## lysS, Lysine--tRNA ligase, Clostridioides difficile

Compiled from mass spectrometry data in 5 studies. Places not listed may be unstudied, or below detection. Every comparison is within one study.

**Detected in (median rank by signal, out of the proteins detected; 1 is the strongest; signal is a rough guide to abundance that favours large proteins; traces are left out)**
- cultured cells (Clostridioides difficile with Agathobacter rectalis): rank 150 of 1700 (1 study)
- cultured cells: rank 150 of 1600 (3 studies, 150 to 320)
- spores: rank 170 of 1100 (1 study)

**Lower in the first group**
- spores vs vegetative cells — spores of Clostridioides difficile 630 vs vegetative cells of Clostridioides difficile 630 grown in culture — 1.8x (n=3)